**Protein content of human BT-549 triple-negative breast cancer cells (rows 1–212 of 3393)**

BT-549 is a human breast carcinoma cell line that lacks estrogen, progesterone and HER2 receptors (triple-negative) and has a mesenchymal-like, claudin-low phenotype. Whole-cell pellets were lysed in SDS, digested with trypsin and measured by data-independent acquisition mass spectrometry.

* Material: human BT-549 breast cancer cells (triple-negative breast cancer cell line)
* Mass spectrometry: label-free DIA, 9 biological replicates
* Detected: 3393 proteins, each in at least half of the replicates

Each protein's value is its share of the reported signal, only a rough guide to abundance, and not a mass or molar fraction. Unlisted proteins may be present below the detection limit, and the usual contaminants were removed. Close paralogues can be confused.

gene	accession	description	share (ppm)
ACTB/ACTG1	P60709	Actin, cytoplasmic 1	36000
H2BC21	Q16778	Histone H2B type 2-E	23000
H2AX	P16104	Histone H2AX	20000
H4C1	P62805	Histone H4	18000
RPS27A	P62979	Ubiquitin-ribosomal protein eS31 fusion protein	13000
H3-3A	P84243	Histone H3.3	13000
ENO1	P06733	Alpha-enolase	13000
POTEF	A5A3E0	POTE ankyrin domain family member F	9400
CSE1L	P55060	Exportin-2	8200
GAPDH	P04406	Glyceraldehyde-3-phosphate dehydrogenase	7600
PARK7	Q99497	Parkinson disease protein 7	7400
VIM	P08670	Vimentin	7000
YWHAE	P62258	14-3-3 protein epsilon	6500
TUBA1A	Q71U36	Tubulin alpha-1A chain	6400
HSPA5	P11021	Endoplasmic reticulum chaperone BiP	6200
PFN1	P07737	Profilin-1	6100
TUBB6	Q9BUF5	Tubulin beta-6 chain	6000
TUBA4A	P68366	Tubulin alpha-4A chain	5800
HSP90AA1	P07900	Heat shock protein HSP 90-alpha	5600
S100A6	P06703	Protein S100-A6	5400
LGALS1	P09382	Galectin-1	5300
TUBB3	Q13509	Tubulin beta-3 chain	5200
EEF1A1	P68104	Elongation factor 1-alpha 1	5000
PRDX1	Q06830	Peroxiredoxin-1	5000
TMSB4X	P62328	Thymosin beta-4	5000
PPIA	P62937	Peptidyl-prolyl cis-trans isomerase A	4900
PKM	P14618	Pyruvate kinase PKM	4600
RPL4	P36578	Large ribosomal subunit protein uL4	4500
NCL	P19338	Nucleolin	4200
TXN	P10599	Thioredoxin	4200
TUBB	P07437	Tubulin beta chain	4200
ANXA5	P08758	Annexin A5	4100
LDHA	P00338	L-lactate dehydrogenase A chain	4100
HSP90B1	P14625	Endoplasmin	3900
PRDX4	Q13162	Peroxiredoxin-4	3900
ANXA2	P07355	Annexin A2	3600
CFL1	P23528	Cofilin-1	3600
NPM1	P06748	Nucleophosmin	3400
HSPA8	P11142	Heat shock cognate 71 kDa protein	3400
H1-4	P10412	Histone H1.4	3300
YWHAZ	P63104	14-3-3 protein zeta/delta	3100
SOD2	P04179	Superoxide dismutase [Mn], mitochondrial	3000
S100A11	P31949	Protein S100-A11	3000
HSPB1	P04792	Heat shock protein beta-1	3000
CALR	P27797	Calreticulin	2900
ALDOA	P04075	Fructose-bisphosphate aldolase A	2800
ATP5F1A	P25705	ATP synthase F(1) complex subunit alpha, mitochondrial	2800
HNRNPA2B1	P22626	Heterogeneous nuclear ribonucleoproteins A2/B1	2800
TPI1	P60174	Triosephosphate isomerase	2800
HSD17B4	P51659	Peroxisomal multifunctional enzyme type 2	2700
MIF	P14174	Macrophage migration inhibitory factor	2700
EIF5A	P63241	Eukaryotic translation initiation factor 5A-1	2600
H2BC12L	P57053	Histone H2B type F-S	2600
FLNA	P21333	Filamin-A	2600
SERPINH1	P50454	Serpin H1	2600
SLC25A5	P05141	ADP/ATP translocase 2	2500
TAGLN2	P37802	Transgelin-2	2500
HSP90AB1	P08238	Heat shock protein HSP 90-beta	2400
H1-5	P16401	Histone H1.5	2200
TUBB4B	P68371	Tubulin beta-4B chain	2100
CALM1/CALM2/CALM3	P0DP23	Calmodulin-1	2000
NQO1	P15559	NAD(P)H dehydrogenase [quinone] 1	2000
PGK1	P00558	Phosphoglycerate kinase 1	1900
DCTN2	Q13561	Dynactin subunit 2	1900
EEF2	P13639	Elongation factor 2	1900
MYL6	P60660	Myosin light polypeptide 6	1900
GSTP1	P09211	Glutathione S-transferase P	1900
LAMP1	P11279	Lysosome-associated membrane glycoprotein 1	1800
DEK	P35659	Protein DEK	1800
NME2	P22392	Nucleoside diphosphate kinase B	1800
PPIB	P23284	Peptidyl-prolyl cis-trans isomerase B	1800
TPM3	P06753	Tropomyosin alpha-3 chain	1700
YWHAG	P61981	14-3-3 protein gamma	1700
MT2A	P02795	Metallothionein-2	1600
BCAP31	P51572	B-cell receptor-associated protein 31	1600
LMNA	P02545	Prelamin-A/C	1600
ANXA1	P04083	Annexin A1	1600
TKT	P29401	Transketolase	1600
RPS25	P62851	Small ribosomal subunit protein eS25	1600
MYO1C	O00159	Unconventional myosin-Ic	1600
MYL9	P24844	Myosin regulatory light polypeptide 9	1500
H2AC4/H2AC25	P04908	Histone H2A type 1-B/E	1500
RANBP1	P43487	Ran-specific GTPase-activating protein	1500
HSPD1	P10809	60 kDa heat shock protein, mitochondrial	1500
RACK1	P63244	Small ribosomal subunit protein RACK1	1500
DPYSL2	Q16555	Dihydropyrimidinase-related protein 2	1500
G3BP1	Q13283	Ras GTPase-activating protein-binding protein 1	1500
MYH9	P35579	Myosin-9	1500
PTMA	P06454	Prothymosin alpha	1400
LDHB	P07195	L-lactate dehydrogenase B chain	1400
RPL13A	P40429	Large ribosomal subunit protein uL13	1400
HSPE1	P61604	10 kDa heat shock protein, mitochondrial	1400
NAMPT	P43490	Nicotinamide phosphoribosyltransferase	1400
STOM	P27105	Stomatin	1400
STMN1	P16949	Stathmin	1400
RPS4X	P62701	Small ribosomal subunit protein eS4, X isoform	1400
HNRNPC	P07910	Heterogeneous nuclear ribonucleoproteins C1/C2	1400
PDIA3	P30101	Protein disulfide-isomerase A3	1300
ACTN4	O43707	Alpha-actinin-4	1300
PRDX2	P32119	Peroxiredoxin-2	1300
ERP44	Q9BS26	Endoplasmic reticulum resident protein 44	1300
HNRNPA1	P09651	Heterogeneous nuclear ribonucleoprotein A1	1300
CLIC1	O00299	Chloride intracellular channel protein 1	1300
MSN	P26038	Moesin	1300
CANX	P27824	Calnexin	1300
YWHAB	P31946	14-3-3 protein beta/alpha	1300
SRC	P12931	Proto-oncogene tyrosine-protein kinase Src	1300
RPLP2	P05387	Large ribosomal subunit protein P2	1200
HSPA9	P38646	Stress-70 protein, mitochondrial	1200
HNRNPK	P61978	Heterogeneous nuclear ribonucleoprotein K	1200
HNRNPU	Q00839	Heterogeneous nuclear ribonucleoprotein U	1200
VCL	P18206	Vinculin	1200
RPS3A	P61247	Small ribosomal subunit protein eS1	1200
RPL36	Q9Y3U8	Large ribosomal subunit protein eL36	1200
SCP2	P22307	Sterol carrier protein 2	1100
RPL18	Q07020	Large ribosomal subunit protein eL18	1100
MAPRE1	Q15691	Microtubule-associated protein RP/EB family member 1	1100
PGAM1	P18669	Phosphoglycerate mutase 1	1100
RPL10A	P62906	Large ribosomal subunit protein uL1	1100
RPS20	P60866	Small ribosomal subunit protein uS10	1100
RAN	P62826	GTP-binding nuclear protein Ran	1100
RPL8	P62917	Large ribosomal subunit protein uL2	1100
TRAP1	Q12931	Heat shock protein 75 kDa, mitochondrial	1100
PRKCSH	P14314	Glucosidase 2 subunit beta	1100
RPS6	P62753	Small ribosomal subunit protein eS6	1100
P4HB	P07237	Protein disulfide-isomerase	1100
RPL12	P30050	Large ribosomal subunit protein uL11	1100
RPS3	P23396	Small ribosomal subunit protein uS3	1100
EIF4A1	P60842	Eukaryotic initiation factor 4A-I	1100
RPS18	P62269	Small ribosomal subunit protein uS13	1100
CCT4	P50991	T-complex protein 1 subunit delta	1000
BASP1	P80723	Brain acid soluble protein 1	1000
YBX1	P67809	Y-box-binding protein 1	1000
SH3BGRL3	Q9H299	SH3 domain-binding glutamic acid-rich-like protein 3	1000
FKBP1A	P62942	Peptidyl-prolyl cis-trans isomerase FKBP1A	1000
CSTB	P04080	Cystatin-B	1000
RPSA	P08865	Small ribosomal subunit protein uS2	1000
RPS9	P46781	Small ribosomal subunit protein uS4	1000
HINT1	P49773	Adenosine 5'-monophosphoramidase HINT1	990
TPM4	P67936	Tropomyosin alpha-4 chain	990
YWHAQ	P27348	14-3-3 protein theta	980
CD44	P16070	CD44 antigen	980
SOD1	P00441	Superoxide dismutase [Cu-Zn]	970
RPL29	P47914	Large ribosomal subunit protein eL29	970
MDH2	P40926	Malate dehydrogenase, mitochondrial	970
HSPA1A/HSPA1B	P0DMV8	Heat shock 70 kDa protein 1A	960
RPS14	P62263	Small ribosomal subunit protein uS11	960
AHSA1	O95433	Activator of 90 kDa heat shock protein ATPase homolog 1	960
PTMS	P20962	Parathymosin	950
RPS2	P15880	Small ribosomal subunit protein uS5	950
RPS13	P62277	Small ribosomal subunit protein uS15	950
PCBP2	Q15366	Poly(rC)-binding protein 2	950
HNRNPD	Q14103	Heterogeneous nuclear ribonucleoprotein D0	950
RPL27A	P46776	Large ribosomal subunit protein uL15	940
PLP2	Q04941	Proteolipid protein 2	940
MVP	Q14764	Major vault protein	930
LAMP2	P13473	Lysosome-associated membrane glycoprotein 2	930
RPS8	P62241	Small ribosomal subunit protein eS8	930
RPL26	P61254	Large ribosomal subunit protein uL24	930
AHNAK	Q09666	Neuroblast differentiation-associated protein AHNAK	920
SUB1	P53999	Activated RNA polymerase II transcriptional coactivator p15	920
EEF1D	P29692	Elongation factor 1-delta	920
CAV1	Q03135	Caveolin-1	910
SFPQ	P23246	Splicing factor, proline- and glutamine-rich	910
PTGES3	Q15185	Prostaglandin E synthase 3	910
RPL11	P62913	Large ribosomal subunit protein uL5	900
RPS7	P62081	Small ribosomal subunit protein eS7	900
RPL31	P62899	Large ribosomal subunit protein eL31	900
RPL10	P27635	Large ribosomal subunit protein uL16	900
RPL23	P62829	Large ribosomal subunit protein uL14	900
TXNDC12	O95881	Thioredoxin domain-containing protein 12	900
RBBP4	Q09028	Histone-binding protein RBBP4	890
SET	Q01105	Protein SET	890
HNRNPAB	Q99729	Heterogeneous nuclear ribonucleoprotein A/B	880
H2AZ2	Q71UI9	Histone H2A.V	880
TMSB10	P63313	Thymosin beta-10	880
RPL13	P26373	Large ribosomal subunit protein eL13	880
RPL7A	P62424	Large ribosomal subunit protein eL8	870
HNRNPM	P52272	Heterogeneous nuclear ribonucleoprotein M	870
RPS28	P62857	Small ribosomal subunit protein eS28	860
LARP1	Q6PKG0	La-related protein 1	860
RPS26	P62854	Small ribosomal subunit protein eS26	860
PDIA4	P13667	Protein disulfide-isomerase A4	860
MYL12B/MYL12A	O14950	Myosin regulatory light chain 12B	840
RPS16	P62249	Small ribosomal subunit protein uS9	840
TM9SF4	Q92544	Transmembrane 9 superfamily member 4	830
ANPEP	P15144	Aminopeptidase N	830
PSMA4	P25789	Proteasome subunit alpha type-4	830
MARCKS	P29966	Myristoylated alanine-rich C-kinase substrate	820
RPL35A	P18077	Large ribosomal subunit protein eL33	820
ACAT1	P24752	Acetyl-CoA acetyltransferase, mitochondrial	820
RPL15	P61313	Large ribosomal subunit protein eL15	820
RPS27	P42677	Small ribosomal subunit protein eS27	820
RPL6	Q02878	Large ribosomal subunit protein eL6	820
RPL22	P35268	Large ribosomal subunit protein eL22	810
CALU	O43852	Calumenin	810
RPL19	P84098	Large ribosomal subunit protein eL19	810
FBL	P22087	rRNA 2'-O-methyltransferase fibrillarin	800
RPS11	P62280	Small ribosomal subunit protein uS17	800
GANAB	Q14697	Neutral alpha-glucosidase AB	800
RPL5	P46777	Large ribosomal subunit protein uL18	800
RPS15	P62841	Small ribosomal subunit protein uS19	800
RPL35	P42766	Large ribosomal subunit protein uL29	800
RAE1	P78406	mRNA export factor RAE1	790
TAGLN	Q01995	Transgelin	780
RPL17	P18621	Large ribosomal subunit protein uL22	780
HARS1	P12081	Histidine--tRNA ligase, cytoplasmic	780
RPS15A	P62244	Small ribosomal subunit protein uS8	780
H2AC21	Q8IUE6	Histone H2A type 2-B	760
RPS19	P39019	Small ribosomal subunit protein eS19	760
RPL14	P50914	Large ribosomal subunit protein eL14	750
ST13	P50502	Hsc70-interacting protein	750

Alongside histones, actin and glycolytic enzymes, vimentin, galectin-1, thymosin beta-4 and neuronal beta-3 tubulin rank high, consistent with the mesenchymal character of this line. No keratin reaches the top of the list. The nine replicates are three independent pellets, each analysed three times.